**JJJ1, DNAJ protein JJJ1 homolog, Arabidopsis thaliana**

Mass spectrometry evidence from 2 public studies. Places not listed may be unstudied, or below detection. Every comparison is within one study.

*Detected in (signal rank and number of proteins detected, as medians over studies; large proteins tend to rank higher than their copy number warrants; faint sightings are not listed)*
• whole plant [rank 5300 of 8500 (2 studies, 3800 to 6700)]

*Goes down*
• Arabidopsis thaliana plants; nitrogen starvation vs control with nitrogen, in atg5 knockout: 1.7× (n=4)
• Arabidopsis thaliana plants; nitrogen starvation vs control with nitrogen, in atg8 nine-gene mutant: 1.9× (n=4)